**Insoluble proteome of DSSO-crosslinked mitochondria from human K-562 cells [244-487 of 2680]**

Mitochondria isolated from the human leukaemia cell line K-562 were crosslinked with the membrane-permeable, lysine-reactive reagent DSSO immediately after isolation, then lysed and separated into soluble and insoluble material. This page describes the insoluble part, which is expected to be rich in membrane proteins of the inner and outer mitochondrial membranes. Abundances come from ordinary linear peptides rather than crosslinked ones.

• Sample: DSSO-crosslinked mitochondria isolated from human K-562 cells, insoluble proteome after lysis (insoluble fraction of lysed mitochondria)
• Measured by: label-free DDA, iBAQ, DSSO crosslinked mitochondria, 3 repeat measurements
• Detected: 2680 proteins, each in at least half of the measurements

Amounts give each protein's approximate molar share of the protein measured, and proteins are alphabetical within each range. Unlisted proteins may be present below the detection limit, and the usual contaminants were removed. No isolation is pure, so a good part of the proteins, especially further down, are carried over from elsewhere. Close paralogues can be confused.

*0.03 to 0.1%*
• ACAT1	usual location: mitochondrion
• ACOX1	usual location: peroxisome
• AFG3L2	usual location: mitochondrion
• AGK	usual location: mitochondrion
• AGPS	usual location: peroxisome
• AK2	usual location: mitochondrion
• ALDOA	usual location: cytoplasm and myofibril
• ANXA6	usual location: cytoplasm and melanosome
• AP2A1	usual location: cell membrane and membrane
• AP2B1	usual location: cell membrane and membrane
• AP2M1	usual location: cell membrane and membrane
• ARF3/ARF1	usual location: Golgi and cytoplasm
• ARL8B	usual location: late endosome membrane and lysosome
• ASAH1	usual location: lysosome and secreted
• ATAD3B	usual location: mitochondrion
• ATP1B3	usual location: apical cell membrane and basolateral cell membrane
• ATP6V0D1	usual location: membrane and lysosome
• ATP6V1F	usual location: cytoplasmic vesicle and secretory vesicle
• AUP1	usual location: endoplasmic reticulum and lipid droplet
• C1QBP	usual location: mitochondrion and nucleus
• CALU	usual location: endoplasmic reticulum and Golgi
• CD47	usual location: cell membrane
• CD63	usual location: cell membrane and lysosome
• CD99	usual location: membrane
• CDC42	usual location: cell membrane and cytoplasm
• CDC42SE2	usual location: cytoplasm and cytoskeleton
• CDK1	usual location: nucleus and cytoplasm
• CISD1	usual location: mitochondrion
• CLIC1	usual location: nucleus and cytoplasm
• COA3	usual location: mitochondrion
• COLGALT1	usual location: endoplasmic reticulum
• COX20	usual location: mitochondrion
• COX6B1	usual location: mitochondrion
• COX7A2L	usual location: mitochondrion
• CTSA	usual location: lysosome
• CTSL	usual location: lysosome and apical cell membrane
• CYB5B	usual location: mitochondrion
• CYB5R3	usual location: endoplasmic reticulum and mitochondrion
• CYP51A1	usual location: endoplasmic reticulum and microsome membrane
• DAD1	usual location: endoplasmic reticulum
• DHCR7	usual location: endoplasmic reticulum
• DLAT	usual location: mitochondrion
• DLD	usual location: mitochondrion and nucleus
• DNAJC11	usual location: mitochondrion
• DNAJC19	usual location: mitochondrion
• DNASE2	usual location: lysosome
• DPM3	usual location: endoplasmic reticulum
• DPP7	usual location: lysosome and cytoplasmic vesicle
• ECI2	usual location: mitochondrion and peroxisome
• EEF2	usual location: cytoplasm and nucleus
• EIF4A1	usual location: cytoplasm and perinuclear region
• ELOVL5	usual location: endoplasmic reticulum and cell projection
• EMC2	usual location: endoplasmic reticulum
• EMC6	usual location: endoplasmic reticulum
• ERLIN2	usual location: endoplasmic reticulum
• ESYT1	usual location: endoplasmic reticulum and cell membrane
• ETFA	usual location: mitochondrion
• EZR	usual location: apical cell membrane and cell projection
• F11R	usual location: cell junction and tight junction
• FAM162A	usual location: mitochondrion
• FAU	usual location: cytoplasm and nucleus
• FDFT1	usual location: endoplasmic reticulum
• FH	usual location: mitochondrion and cytoplasm
• FIS1	usual location: mitochondrion and peroxisome
• FKBP2	usual location: endoplasmic reticulum
• FKBP8	usual location: mitochondrion
• FLOT1	usual location: cell membrane and endosome
• GALNT2	usual location: Golgi and secreted
• GLB1	usual location: lysosome and cytoplasm
• GLUD1	usual location: mitochondrion and endoplasmic reticulum
• GM2A	usual location: lysosome
• GNA11	usual location: cell membrane and cytoplasm
• GNG12	usual location: cell membrane
• GNS	usual location: lysosome
• GOT2	usual location: mitochondrion and cell membrane
• GP1BB	usual location: membrane
• GSTK1	usual location: peroxisome
• GSTP1	usual location: cytoplasm and mitochondrion
• GYPA	usual location: cell membrane
• H3-3A	usual location: nucleus and chromosome
• H3C1/H3-4/H3-5	usual location: nucleus and chromosome
• HACD3	usual location: endoplasmic reticulum
• HIGD1A	usual location: mitochondrion
• HIGD2A	usual location: mitochondrion
• HMOX2	usual location: microsome membrane and endoplasmic reticulum
• HSD17B11	usual location: endoplasmic reticulum and lipid droplet
• HSD17B12	usual location: endoplasmic reticulum
• HYOU1	usual location: endoplasmic reticulum
• KRT18	usual location: nucleus and cytoplasm
• KRT8	usual location: cytoplasm and nucleus
• LAMTOR3	usual location: late endosome membrane
• LETM1	usual location: mitochondrion
• LIN7C	usual location: cell membrane and basolateral cell membrane
• LMAN2	usual location: endoplasmic reticulum and Golgi
• LONP1	usual location: mitochondrion
• LYN	usual location: cell membrane and nucleus
• MESD	usual location: endoplasmic reticulum
• MGST1	usual location: endoplasmic reticulum and mitochondrion
• MIF	usual location: secreted and cytoplasm
• MLEC	usual location: endoplasmic reticulum
• MMGT1	usual location: endoplasmic reticulum and Golgi
• MPDU1	usual location: membrane
• MRPL11	usual location: mitochondrion
• MRPL41	usual location: mitochondrion
• MT-ATP8	usual location: mitochondrion
• MTCH2	usual location: mitochondrion
• MTX2	usual location: mitochondrion
• MYDGF	usual location: secreted and endoplasmic reticulum
• MYL4
• MYL6
• NAPA	usual location: cell membrane
• NDUFA10	usual location: mitochondrion
• NDUFA12	usual location: mitochondrion
• NDUFA13	usual location: mitochondrion and nucleus
• NDUFA2	usual location: mitochondrion
• NDUFA6	usual location: mitochondrion
• NDUFA7	usual location: mitochondrion
• NDUFA8	usual location: mitochondrion
• NDUFAF3	usual location: nucleus and mitochondrion
• NDUFAF4	usual location: mitochondrion and membrane
• NDUFB2	usual location: mitochondrion
• NDUFB3	usual location: mitochondrion
• NDUFB5	usual location: mitochondrion
• NDUFB9	usual location: mitochondrion
• NDUFC2/NDUFC2-KCTD14	usual location: mitochondrion
• NDUFS1	usual location: mitochondrion
• NDUFS2	usual location: mitochondrion
• NDUFS3	usual location: mitochondrion
• NDUFS7	usual location: mitochondrion
• NDUFS8	usual location: mitochondrion
• NDUFV1	usual location: mitochondrion
• NDUFV2	usual location: mitochondrion
• NME2/NME2P1	usual location: cytoplasm and cell projection
• NNT	usual location: mitochondrion
• NOMO2/NOMO3	usual location: endoplasmic reticulum
• NPC2	usual location: secreted and endoplasmic reticulum
• NRAS	usual location: cell membrane and Golgi
• OAT	usual location: mitochondrion
• OCIAD1	usual location: endosome
• OSTC	usual location: endoplasmic reticulum and membrane
• PALS2	usual location: membrane
• PARK7	usual location: cell membrane and cytoplasm
• PEX14	usual location: peroxisome
• PGK1	usual location: cytoplasm and cytosol
• PGRMC2	usual location: membrane and nucleus
• POR	usual location: endoplasmic reticulum
• PPIF	usual location: mitochondrion
• PRCP	usual location: lysosome
• PRKAR1A	usual location: cell membrane
• PTPN1	usual location: endoplasmic reticulum
• PYCR2	usual location: cytoplasm and mitochondrion
• RAB14	usual location: recycling endosome and early endosome membrane
• RAB21	usual location: endoplasmic reticulum and Golgi
• RAB2A/RAB2B	usual location: endoplasmic reticulum and melanosome
• RALA	usual location: cell membrane and cleavage furrow
• RANBP1
• RAP2C	usual location: cytoplasm and recycling endosome membrane
• RDH11	usual location: endoplasmic reticulum
• RNF5	usual location: cell membrane and mitochondrion
• ROMO1	usual location: mitochondrion
• RPL10/RPL10L	usual location: cytoplasm
• RPL10A	usual location: cytoplasm
• RPL11	usual location: nucleus and nucleolus
• RPL17	usual location: cytoplasm
• RPL18A	usual location: cytoplasm
• RPL23	usual location: cytoplasm
• RPL27	usual location: cytoplasm and cytosol
• RPL36	usual location: cytoplasm and cytosol
• RPL8	usual location: cytoplasm
• RPL9	usual location: cytoplasm
• RPS11	usual location: cytoplasm and nucleus
• RPS14	usual location: cytoplasm and nucleus
• RPS15A	usual location: cytoplasm and nucleus
• RPS16	usual location: cytoplasm and nucleus
• RPS18	usual location: cytoplasm
• RPS19	usual location: cytoplasm and nucleus
• RPS2	usual location: cytoplasm and nucleus
• RPS23	usual location: cytoplasm and cytosol
• RPS26/RPS26P11	usual location: cytoplasm and cytosol
• RPS3A	usual location: cytoplasm and nucleus
• RPS4X	usual location: cytoplasm and nucleus
• RPS6	usual location: cytoplasm and nucleus
• RPS7	usual location: cytoplasm and cytoskeleton
• RPS8	usual location: cytoplasm and membrane
• RRAS2	usual location: cell membrane and Golgi
• SAMM50	usual location: mitochondrion and cytoplasm
• SARS2	usual location: mitochondrion
• SCCPDH
• SCP2	usual location: peroxisome and cytoplasm
• SEC22B	usual location: endoplasmic reticulum and Golgi
• SEC61A1	usual location: endoplasmic reticulum
• SLC16A1	usual location: cell membrane and basolateral cell membrane
• SLC25A10	usual location: mitochondrion
• SLC25A11	usual location: mitochondrion
• SLC25A13	usual location: mitochondrion
• SLC25A21	usual location: mitochondrion
• SLC25A24	usual location: mitochondrion
• SLC2A3/SLC2A14	usual location: cell membrane and perikaryon
• SLC7A5	usual location: apical cell membrane and cell membrane
• SNAP23	usual location: cell membrane and synapse
• SNAP29	usual location: cytoplasm and Golgi
• SPN	usual location: membrane and cell projection
• SPTLC1	usual location: endoplasmic reticulum
• SRPRA	usual location: endoplasmic reticulum
• SRPRB	usual location: endoplasmic reticulum
• SSR3	usual location: endoplasmic reticulum
• STOM	usual location: cell membrane and cytoplasm
• STOML2	usual location: cell membrane and mitochondrion
• STT3A	usual location: endoplasmic reticulum
• STX3	usual location: apical cell membrane and nucleus
• STX7	usual location: early endosome membrane
• SURF4	usual location: endoplasmic reticulum and Golgi
• SVIP	usual location: membrane and smooth endoplasmic reticulum membrane
• TAGLN2
• TBL2
• TECR	usual location: endoplasmic reticulum
• TFAM	usual location: mitochondrion
• TIMM10	usual location: mitochondrion
• TIMM10B	usual location: mitochondrion
• TIMM13	usual location: mitochondrion
• TIMM17A	usual location: mitochondrion
• TIMM22	usual location: mitochondrion
• TIMM23	usual location: mitochondrion
• TM9SF3	usual location: membrane
• TMCO1	usual location: endoplasmic reticulum and Golgi
• TMED4	usual location: endoplasmic reticulum
• TMED7	usual location: endoplasmic reticulum and Golgi
• TMED9	usual location: endoplasmic reticulum and Golgi
• TMEM109	usual location: nucleus and endoplasmic reticulum
• TMEM33	usual location: endoplasmic reticulum and melanosome
• TOMM5	usual location: mitochondrion
• TOMM7	usual location: mitochondrion
• TXNDC12	usual location: endoplasmic reticulum
• UQCC2	usual location: mitochondrion
• UQCRH	usual location: mitochondrion
• UQCRQ	usual location: mitochondrion
• VAMP3	usual location: early endosome membrane and recycling endosome membrane
• VAMP7	usual location: cytoplasmic vesicle and secretory vesicle membrane
• VAT1	usual location: cytoplasm and mitochondrion
• VIM	usual location: cytoplasm and cytoskeleton
• VKORC1L1	usual location: endoplasmic reticulum
• YWHAE	usual location: nucleus and cytoplasm
• YWHAZ	usual location: cytoplasm and melanosome
• ZMPSTE24	usual location: endoplasmic reticulum and nucleus